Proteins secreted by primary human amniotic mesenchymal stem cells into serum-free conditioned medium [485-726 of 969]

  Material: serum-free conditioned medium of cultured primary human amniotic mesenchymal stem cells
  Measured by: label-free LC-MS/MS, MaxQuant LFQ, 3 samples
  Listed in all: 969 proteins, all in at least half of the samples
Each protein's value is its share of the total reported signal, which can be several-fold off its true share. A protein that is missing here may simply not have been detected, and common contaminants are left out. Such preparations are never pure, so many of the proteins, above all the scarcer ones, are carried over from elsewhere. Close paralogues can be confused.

rank	gene	name	share (ppm)	found_in	annotated_in
485	GOT2	Aspartate aminotransferase, mitochondrial	110	3/3	mitochondrion and cell membrane
486	ADAM9	Disintegrin and metalloproteinase domain-containing protein 9	110	3/3	cell membrane and secreted
487	FKBP3	Peptidyl-prolyl cis-trans isomerase FKBP3	110	3/3	nucleus
488	APOD	Apolipoprotein D	110	2/3	secreted
489	UBQLN1	Ubiquilin-1	110	3/3	cytoplasm and nucleus
490	DAG1	Dystroglycan 1	110	3/3	secreted and extracellular space
491	NEDD8	Ubiquitin-like protein NEDD8	110	3/3	nucleus
492	FH	Fumarate hydratase, mitochondrial	110	3/3	mitochondrion and cytoplasm
493	ARPC3	Actin-related protein 2/3 complex subunit 3	110	3/3	cytoplasm and cytoskeleton
494	PPP2R1A	Serine/threonine-protein phosphatase 2A 65 kDa regulatory subunit A alpha isoform	100	3/3	cytoplasm and nucleus
495	NAXE	NAD(P)H-hydrate epimerase	100	3/3	mitochondrion and secreted
496	BDH2	Dehydrogenase/reductase SDR family member 6	100	2/3	cytoplasm
497	XYLT1	Xylosyltransferase 1	100	3/3	Golgi and secreted
498	PA2G4	Proliferation-associated protein 2G4	100	3/3	cytoplasm and nucleus
499	CTSL	Procathepsin L	100	3/3	lysosome and apical cell membrane
500	ERH	Enhancer of rudimentary homolog	100	3/3	nucleus
501	PPIL1	Peptidyl-prolyl cis-trans isomerase-like 1	100	3/3	nucleus
502	TKFC	Triokinase/FMN cyclase	99	3/3	
503	GOT1	Aspartate aminotransferase, cytoplasmic	99	3/3	cytoplasm
504	GNB2	Guanine nucleotide-binding protein G(I)/G(S)/G(T) subunit beta-2	99	3/3	cytoplasm and perinuclear region
505	MTAP	S-methyl-5'-thioadenosine phosphorylase	99	3/3	cytoplasm and nucleus
506	PFN2	Profilin-2	99	3/3	cytoplasm and cytoskeleton
507	PSMD13	26S proteasome non-ATPase regulatory subunit 13	98	3/3	
508	AP2B1	AP-2 complex subunit beta	98	3/3	cell membrane and membrane
509	SND1	Staphylococcal nuclease domain-containing protein 1	98	3/3	cytoplasm and nucleus
510	GNS	N-acetylglucosamine-6-sulfatase	97	3/3	lysosome
511	CDC37	Hsp90 co-chaperone Cdc37	97	3/3	cytoplasm
512	HNRNPU	Heterogeneous nuclear ribonucleoprotein U	97	3/3	nucleus and chromosome
513	GALNT2	Polypeptide N-acetylgalactosaminyltransferase 2	97	3/3	Golgi and secreted
514	CADPS	Calcium-dependent secretion activator 1	96	3/3	synapse and cytoplasmic vesicle
515	ATP6AP1	V-type proton ATPase subunit S1	96	3/3	endoplasmic reticulum and cytoplasmic vesicle
516	PDGFD	Platelet-derived growth factor D	96	3/3	secreted
517	GSTO1	Glutathione S-transferase omega-1	96	3/3	cytoplasm and cytosol
518	PRKAR1A	cAMP-dependent protein kinase type I-alpha regulatory subunit	95	3/3	cell membrane
519	TARS1	Threonine--tRNA ligase 1, cytoplasmic	94	3/3	cytoplasm
520	COMP	Cartilage oligomeric matrix protein	92	3/3	secreted and extracellular space
521	SCG5	Neuroendocrine protein 7B2	91	2/3	secreted
522	EDIL3	EGF-like repeat and discoidin I-like domain-containing protein 3	91	3/3	secreted
523	TXNDC12	Thioredoxin domain-containing protein 12	91	3/3	endoplasmic reticulum
524	SMS	Spermine synthase	91	3/3	
525	P3H1	Prolyl 3-hydroxylase 1	91	3/3	endoplasmic reticulum and secreted
526	RPS9	Small ribosomal subunit protein uS4	90	3/3	cytoplasm and nucleus
527	MVP	Major vault protein	90	3/3	cytoplasm and nucleus
528	RSU1	Ras suppressor protein 1	90	3/3	
529	NNMT	Nicotinamide N-methyltransferase	89	2/3	cytoplasm
530	ANP32E	Acidic leucine-rich nuclear phosphoprotein 32 family member E	89	3/3	cytoplasm and nucleus
531	SUB1	Activated RNA polymerase II transcriptional coactivator p15	89	3/3	nucleus
532	PCSK2	Neuroendocrine convertase 2	89	3/3	cytoplasmic vesicle and secretory vesicle
533	TBCA	Tubulin-specific chaperone A	88	2/3	cytoplasm and cytoskeleton
534	GSS	Glutathione synthetase	87	3/3	
535	PRMT1	Protein arginine N-methyltransferase 1	87	3/3	nucleus and nucleoplasm
536	GOLM1	Golgi membrane protein 1	87	3/3	Golgi
537	HNRNPC	Heterogeneous nuclear ribonucleoproteins C1/C2	87	2/3	nucleus
538	CLTB	Clathrin light chain B	86	2/3	cytoplasmic vesicle membrane and membrane
539	TXN2	Thioredoxin, mitochondrial	86	3/3	mitochondrion
540	FASN	Fatty acid synthase	86	3/3	cytoplasm and melanosome
541	PLOD3	Multifunctional procollagen lysine hydroxylase and glycosyltransferase LH3	85	3/3	rough endoplasmic reticulum and endoplasmic reticulum
542	KCTD12	BTB/POZ domain-containing protein KCTD12	85	3/3	presynaptic cell membrane and postsynaptic cell membrane
543	PSMD2	26S proteasome non-ATPase regulatory subunit 2	85	3/3	
544	GMFB	Glia maturation factor beta	84	3/3	
545	GPI	Glucose-6-phosphate isomerase	84	3/3	cytoplasm and secreted
546	GSN	Gelsolin	83	3/3	cytoplasm and cytoskeleton
547	DCTN2	Dynactin subunit 2	83	3/3	cytoplasm and cytoskeleton
548	CCT7	T-complex protein 1 subunit eta	82	3/3	cytoplasm
549	FCGBP	IgGFc-binding protein	82	2/3	secreted
550	FUBP1	Far upstream element-binding protein 1	82	3/3	nucleus
551	SEPTIN11	Septin-11	82	3/3	cytoplasm and cytoskeleton
552	CPA4	Carboxypeptidase A4	82	3/3	secreted
553	CD248	Endosialin	81	3/3	membrane
554	LANCL1	Glutathione S-transferase LANCL1	80	3/3	cytoplasm and cell membrane
555	MCFD2	Multiple coagulation factor deficiency protein 2	80	2/3	endoplasmic reticulum and Golgi
556	RNH1	Ribonuclease inhibitor	80	3/3	cytoplasm and nucleus
557	HLA-A	HLA class I histocompatibility antigen, A alpha chain	80	3/3	cell membrane and endoplasmic reticulum
558	GPX3	Glutathione peroxidase 3	80	2/3	secreted
559	FAH	Fumarylacetoacetase	79	3/3	
560	LRP1	Prolow-density lipoprotein receptor-related protein 1	78	3/3	cell membrane and membrane
561	FAM3C	Protein FAM3C	78	3/3	secreted and cytoplasmic vesicle
562	EIF4H	Eukaryotic translation initiation factor 4H	77	3/3	cytoplasm and perinuclear region
563	MAN1A1	Mannosyl-oligosaccharide 1,2-alpha-mannosidase IA	77	3/3	Golgi
564	NAP1L1	Nucleosome assembly protein 1-like 1	76	3/3	nucleus and melanosome
565	LZTFL1	Leucine zipper transcription factor-like protein 1	76	3/3	cytoplasm
566	SVEP1	Sushi, von Willebrand factor type A, EGF and pentraxin domain-containing protein 1	76	3/3	secreted and nucleus
567	FERMT2	Fermitin family homolog 2	75	3/3	cytoplasm and cell cortex
568	RPS21	Small ribosomal subunit protein eS21	75	3/3	cytoplasm and cytosol
569	NRP1	Neuropilin-1	75	3/3	secreted and mitochondrion
570	ELOC	Elongin-C	75	3/3	nucleus
571	IPO5	Importin-5	75	3/3	cytoplasm and nucleus
572	MESD	LRP chaperone MESD	74	3/3	endoplasmic reticulum
573	FUCA2	Plasma alpha-L-fucosidase	73	3/3	secreted
574	P4HA2	Prolyl 4-hydroxylase subunit alpha-2	73	3/3	endoplasmic reticulum
575	ARL3	ADP-ribosylation factor-like protein 3	73	3/3	Golgi and cytoplasm
576	CNN3	Calponin-3	73	3/3	
577	DDX17	Probable ATP-dependent RNA helicase DDX17	72	3/3	nucleus and nucleolus
578	DYNC1H1	Cytoplasmic dynein 1 heavy chain 1	72	3/3	cytoplasm and cytoskeleton
579	ERO1A	ERO1-like protein alpha	72	3/3	endoplasmic reticulum and Golgi
580	MAN2A1	Alpha-mannosidase 2	72	3/3	Golgi
581	TIMM8A	Mitochondrial import inner membrane translocase subunit Tim8 A	71	3/3	mitochondrion
582	EIF4A1	Eukaryotic initiation factor 4A-I	71	3/3	cytoplasm and perinuclear region
583	GGH	Gamma-glutamyl hydrolase	71	3/3	secreted and extracellular space
584	RAP1B/RAP1BL	Ras-related protein Rap-1b	71	3/3	cell membrane and cytoplasm
585	QPCT	Glutaminyl-peptide cyclotransferase	71	3/3	secreted
586	PAICS	Bifunctional phosphoribosylaminoimidazole carboxylase/phosphoribosylaminoimidazole succinocarboxamide synthetase	71	3/3	
587	KRT19	Keratin, type I cytoskeletal 19	70	3/3	
588	P4HA1	Prolyl 4-hydroxylase subunit alpha-1	70	3/3	endoplasmic reticulum
589	PDCD6IP	Programmed cell death 6-interacting protein	70	3/3	cytoplasm and cytosol
590	CALB2	Calretinin	69	3/3	synapse and cell projection
591	ALCAM	CD166 antigen	69	3/3	cell membrane and cell projection
592	AIMP1	Aminoacyl tRNA synthase complex-interacting multifunctional protein 1	69	3/3	nucleus and cytoplasm
593	MTPN	Myotrophin	68	2/3	cytoplasm and nucleus
594	TCP1	T-complex protein 1 subunit alpha	68	3/3	cytoplasm and cytosol
595	SSB	Lupus La protein	68	3/3	nucleus
596	PFKP	ATP-dependent 6-phosphofructokinase, platelet type	68	3/3	cytoplasm
597	COL7A1	Collagen alpha-1(VII) chain	67	3/3	secreted and extracellular space
598	SF3B3	Splicing factor 3B subunit 3	67	3/3	nucleus
599	CSTB	Cystatin-B	67	3/3	cytoplasm and nucleus
600	MANBA	Beta-mannosidase	66	3/3	lysosome
601	DLD	Dihydrolipoyl dehydrogenase, mitochondrial	66	3/3	mitochondrion and nucleus
602	STRAP	Serine-threonine kinase receptor-associated protein	66	3/3	cytoplasm and nucleus
603	EIF3C/EIF3CL	Eukaryotic translation initiation factor 3 subunit C	66	3/3	cytoplasm
604	GNAS	Guanine nucleotide-binding protein G(s) subunit alpha isoforms short	66	3/3	cell membrane
605	GDA	Guanine deaminase	66	3/3	
606	RAB21	Ras-related protein Rab-21	66	3/3	endoplasmic reticulum and Golgi
607	PYGL	Glycogen phosphorylase, liver form	65	3/3	cytoplasm and cytosol
608	USP14	Ubiquitin carboxyl-terminal hydrolase 14	65	3/3	cytoplasm and cell membrane
609	SEPTIN9	Septin-9	65	3/3	cytoplasm and cytoskeleton
610	PRSS23	Serine protease 23	64	2/3	secreted
611	ILF2	Interleukin enhancer-binding factor 2	64	3/3	nucleus and nucleolus
612	COPA	Coatomer subunit alpha	64	3/3	cytoplasm and Golgi
613	PSMC3	26S proteasome regulatory subunit 6A	64	3/3	cytoplasm and nucleus
614	PLIN3	Perilipin-3	64	3/3	lipid droplet and endosome membrane
615	TPR	Nucleoprotein TPR	64	3/3	nucleus and nuclear pore complex
616	PSMC1	26S proteasome regulatory subunit 4	63	3/3	cytoplasm and nucleus
617	FLT1	Vascular endothelial growth factor receptor 1	63	3/3	cell membrane and endosome
618	PFDN2	Prefoldin subunit 2	63	3/3	nucleus and cytoplasm
619	EFHD2	EF-hand domain-containing protein D2	63	3/3	membrane raft
620	ACO1	Cytoplasmic aconitate hydratase	63	3/3	cytoplasm and cytosol
621	EIF6	Eukaryotic translation initiation factor 6	63	3/3	cytoplasm and nucleus
622	PGM3	Phosphoacetylglucosamine mutase	62	3/3	
623	EIF3B	Eukaryotic translation initiation factor 3 subunit B	62	3/3	cytoplasm and stress granule
624	COL14A1	Collagen alpha-1(XIV) chain	62	3/3	secreted and extracellular space
625	RPL18	Large ribosomal subunit protein eL18	62	3/3	cytoplasm and cytosol
626	TSN	Translin	62	3/3	cytoplasm and nucleus
627	NACA	Nascent polypeptide-associated complex subunit alpha	62	3/3	cytoplasm and nucleus
628	PAFAH1B1	Platelet-activating factor acetylhydrolase IB subunit beta	61	3/3	cytoplasm and cytoskeleton
629	USO1	General vesicular transport factor p115	61	3/3	cytoplasm and cytosol
630	COPB1	Coatomer subunit beta	61	3/3	cytoplasm and Golgi
631	PPID	Peptidyl-prolyl cis-trans isomerase D	60	3/3	cytoplasm and nucleus
632	ISLR	Immunoglobulin superfamily containing leucine-rich repeat protein	60	2/3	secreted
633	SCRN2	Secernin-2	60	3/3	
634	CTNNA1	Catenin alpha-1	60	3/3	cytoplasm and cytoskeleton
635	PTK7	Inactive tyrosine-protein kinase 7	60	2/3	membrane and cell junction
636	CD59	CD59 glycoprotein	60	3/3	cell membrane and secreted
637	SUMO1	Small ubiquitin-related modifier 1	59	3/3	nucleus and cytoplasm
638	SIL1	Nucleotide exchange factor SIL1	58	3/3	endoplasmic reticulum
639	ATP1A1	Sodium/potassium-transporting ATPase subunit alpha-1	58	3/3	cell membrane and basolateral cell membrane
640	REXO2	Oligoribonuclease, mitochondrial	58	3/3	mitochondrion and cytoplasm
641	TXNDC17	Thioredoxin domain-containing protein 17	58	3/3	cytoplasm
642	RPS4X	Small ribosomal subunit protein eS4, X isoform	58	3/3	cytoplasm and nucleus
643	SEPTIN2	Septin-2	58	3/3	cytoplasm and cytoskeleton
644	KHSRP	Far upstream element-binding protein 2	56	3/3	nucleus and cytoplasm
645	COPB2	Coatomer subunit beta'	56	3/3	cytoplasm and cytosol
646	SELENBP1	Methanethiol oxidase	56	2/3	nucleus and cytoplasm
647	RPL5	Large ribosomal subunit protein uL18	56	3/3	cytoplasm and nucleus
648	COPS6	COP9 signalosome complex subunit 6	56	3/3	nucleus and cytoplasm
649	SERBP1	SERPINE1 mRNA-binding protein 1	55	3/3	cytoplasm and nucleus
650	HAGH	Hydroxyacylglutathione hydrolase, mitochondrial	55	3/3	mitochondrion and cytoplasm
651	NANS	N-acetylneuraminate-9-phosphate synthase	55	3/3	
652	GPC1	Glypican-1	55	3/3	cell membrane and endosome
653	HNRNPR	Heterogeneous nuclear ribonucleoprotein R	55	3/3	nucleus and microsome
654	LMNB1	Lamin-B1	55	3/3	nucleus
655	SUCLG1	Succinate--CoA ligase [ADP/GDP-forming] subunit alpha, mitochondrial	55	3/3	mitochondrion
656	ACY1	Aminoacylase-1	54	3/3	cytoplasm
657	MASP1	Mannan-binding lectin serine protease 1	54	2/3	secreted
658	FDPS	Farnesyl pyrophosphate synthase	54	3/3	cytoplasm
659	RRBP1	Ribosome-binding protein 1	54	3/3	endoplasmic reticulum
660	CORO1C	Coronin-1C	54	3/3	cell membrane and cell projection
661	CAPN2	Calpain-2 catalytic subunit	54	3/3	cytoplasm and cell membrane
662	ARPC1B	Actin-related protein 2/3 complex subunit 1B	53	3/3	cytoplasm and cytoskeleton
663	EIF3G	Eukaryotic translation initiation factor 3 subunit G	53	3/3	cytoplasm and nucleus
664	B4GAT1	Beta-1,4-glucuronyltransferase 1	53	3/3	Golgi
665	PARVA	Alpha-parvin	53	3/3	cell junction and focal adhesion
666	SFPQ	Splicing factor, proline- and glutamine-rich	52	3/3	nucleus and cytoplasm
667	ANPEP	Aminopeptidase N	52	3/3	cell membrane
668	WNT5A	Protein Wnt-5a	52	3/3	secreted and extracellular space
669	RPS3A	Small ribosomal subunit protein eS1	51	2/3	cytoplasm and nucleus
670	SEC23A	Protein transport protein Sec23A	51	3/3	cytoplasmic vesicle and copii-coated vesicle membrane
671	FUCA1	Tissue alpha-L-fucosidase	51	3/3	lysosome
672	OLA1	Obg-like ATPase 1	51	3/3	cytoplasm and nucleus
673	VBP1	Prefoldin subunit 3	50	2/3	cytoplasm and nucleus
674	DYNC1I2	Cytoplasmic dynein 1 intermediate chain 2	50	3/3	cytoplasm and cytoskeleton
675	CDC42	Cell division control protein 42 homolog	50	3/3	cell membrane and cytoplasm
676	RPS20	Small ribosomal subunit protein uS10	49	3/3	cytoplasm
677	RPS16	Small ribosomal subunit protein uS9	49	3/3	cytoplasm and nucleus
678	CKMT1A	Creatine kinase U-type, mitochondrial	49	3/3	mitochondrion
679	RNPEP	Aminopeptidase B	49	3/3	secreted
680	MYDGF	Myeloid-derived growth factor	49	3/3	secreted and endoplasmic reticulum
681	FAHD2A/FAHD2B	Oxaloacetate tautomerase FAHD2A, mitochondrial	49	3/3	mitochondrion
682	VPS35	Vacuolar protein sorting-associated protein 35	49	3/3	cytoplasm and membrane
683	GARS1	Glycine--tRNA ligase	49	3/3	cytoplasm and cell projection
684	LTBP3	Latent-transforming growth factor beta-binding protein 3	48	2/3	secreted and extracellular space
685	LSM8	U6 snRNA-associated Sm-like protein LSm8	48	2/3	nucleus
686	SEC13	Protein SEC13 homolog	48	3/3	cytoplasmic vesicle and copii-coated vesicle membrane
687	MAP4	Microtubule-associated protein 4	48	3/3	cytoplasm and cytoskeleton
688	NUDT21	Cleavage and polyadenylation specificity factor subunit 5	48	3/3	nucleus and cytoplasm
689	ACOT7	Cytosolic acyl coenzyme A thioester hydrolase	48	2/3	cytoplasm and cytosol
690	LTA4H	Leukotriene A-4 hydrolase	47	3/3	cytoplasm
691	ANGPTL2	Angiopoietin-related protein 2	47	2/3	secreted
692	LAMTOR5	Ragulator complex protein LAMTOR5	47	3/3	lysosome and cytoplasm
693	DDAH2	Putative hydrolase DDAH2	47	3/3	cytoplasm and mitochondrion
694	HNRNPH1/HNRNPH2	Heterogeneous nuclear ribonucleoprotein H	47	3/3	nucleus and nucleoplasm
695	CFH	Complement factor H	47	2/3	secreted
696	COPG1	Coatomer subunit gamma-1	47	3/3	cytoplasm and Golgi
697	PITPNA	Phosphatidylinositol transfer protein alpha isoform	47	3/3	cytoplasm and nucleus
698	FST	Follistatin	47	2/3	secreted and nucleus
699	HDGFL3	Hepatoma-derived growth factor-related protein 3	46	3/3	nucleus
700	DES	Desmin	46	3/3	cytoplasm and myofibril
701	RBM8A	RNA-binding protein 8A	46	3/3	nucleus and cytoplasm
702	AP2A1	AP-2 complex subunit alpha-1	46	3/3	cell membrane and membrane
703	LAMP2	Lysosome-associated membrane glycoprotein 2	46	2/3	lysosome and endosome membrane
704	DLAT	Dihydrolipoyllysine-residue acetyltransferase component of pyruvate dehydrogenase complex, mitochondrial	46	3/3	mitochondrion
705	EIF2S1	Eukaryotic translation initiation factor 2 subunit 1	46	3/3	cytoplasm and stress granule
706	VARS1	Valine--tRNA ligase	46	3/3	
707	MYLK	Myosin light chain kinase, smooth muscle	46	3/3	cytoplasm and cell projection
708	WARS1	Tryptophan--tRNA ligase, cytoplasmic	45	3/3	cytoplasm
709	HNRNPL	Heterogeneous nuclear ribonucleoprotein L	45	3/3	nucleus and nucleoplasm
710	USP5	Ubiquitin carboxyl-terminal hydrolase 5	45	3/3	cytoplasm and stress granule
711	ISOC1	Isochorismatase domain-containing protein 1	45	3/3	
712	SEC31A	Protein transport protein Sec31A	45	3/3	cytoplasm and cytoplasmic vesicle
713	CAPNS1	Calpain small subunit 1	45	2/3	cytoplasm and cell membrane
714	ADAMTS12	A disintegrin and metalloproteinase with thrombospondin motifs 12	45	3/3	secreted and extracellular space
715	SERPINB6	Serpin B6	44	3/3	cytoplasm
716	KRT18	Keratin, type I cytoskeletal 18	44	3/3	nucleus and cytoplasm
717	SEMA7A	Semaphorin-7A	43	2/3	cell membrane
718	HIBADH	3-hydroxyisobutyrate dehydrogenase, mitochondrial	43	3/3	mitochondrion
719	CNDP2	Cytosolic non-specific dipeptidase	43	3/3	cytoplasm
720	ADK	Adenosine kinase	43	3/3	nucleus and cytoplasm
721	U2AF2	Splicing factor U2AF 65 kDa subunit	43	3/3	nucleus
722	PTGR1	Prostaglandin reductase 1	42	3/3	cytoplasm
723	PSMB2	Proteasome subunit beta type-2	42	2/3	cytoplasm and nucleus
724	GBE1	1,4-alpha-glucan-branching enzyme	41	3/3	
725	RPS5	Small ribosomal subunit protein uS7	41	3/3	cytoplasm and nucleus
726	PGLS	6-phosphogluconolactonase	41	3/3	cytoplasm